Equus caballus TIMM21 translocase of inner mitochondrial membrane 21 homolog (yeast) [ENSECAP00000014432]

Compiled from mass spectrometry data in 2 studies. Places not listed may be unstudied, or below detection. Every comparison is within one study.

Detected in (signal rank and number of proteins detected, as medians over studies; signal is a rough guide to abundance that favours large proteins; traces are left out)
• right ventricle	#750 of 4600 (1 study)
• left ventricle	#1200 of 3600 (2 studies, 720 to 1700)
• right atrium	#1400 of 3900 (2 studies, 890 to 1900)
• left atrium	#1400 of 3800 (2 studies, 960 to 1900)